MEGF8 Multiple epidermal growth factor-like domains protein 8, Macaca mulatta [A0A1D5Q5S1]

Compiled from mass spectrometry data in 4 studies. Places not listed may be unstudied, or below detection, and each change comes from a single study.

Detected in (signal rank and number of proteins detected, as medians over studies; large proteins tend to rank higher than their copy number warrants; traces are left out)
• cerebrospinal fluid	#93 of 750 (1 study)
• seminal plasma	#340 of 1600 (1 study)
• supramarginal gyrus	#2400 of 6200 (1 study)
• hippocampus	#3100 of 5800 (1 study)
• thyroid gland	#3200 of 5000 (1 study)
• hypothalamus	#4000 of 6100 (1 study)
• superior temporal gyrus	#4100 of 6000 (1 study)
• pituitary gland	#5100 of 7200 (1 study)

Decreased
• gestation day 110 vs day 85 — albumin-depleted amniotic fluid from pregnant rhesus macaques — 1.7× (n=7)
• gestation day 135 vs day 85 — albumin-depleted amniotic fluid from pregnant rhesus macaques — 1.7× (n=7)